# NCBP2, Nuclear cap-binding protein subunit 2 in Sus scrofa [F2Z5Q9]

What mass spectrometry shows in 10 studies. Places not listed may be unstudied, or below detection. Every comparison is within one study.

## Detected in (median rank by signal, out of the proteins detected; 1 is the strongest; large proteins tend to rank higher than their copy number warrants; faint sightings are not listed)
pancreatic ductal organoids — #1900 of 8300 (1 study)
lung — #2500 of 6100 (1 study)
ileum — #1800 of 3300 (1 study)
pancreas — #2700 of 6500 (2 studies, 2600 to 2700)
endometrium — #2500 of 5100 (1 study)
lung — #2600 of 4600 (1 study)
liver — #3100 of 5600 (1 study)
pituitary gland — #3800 of 6400 (1 study)
anterior pituitary cells — #3900 of 6400 (1 study)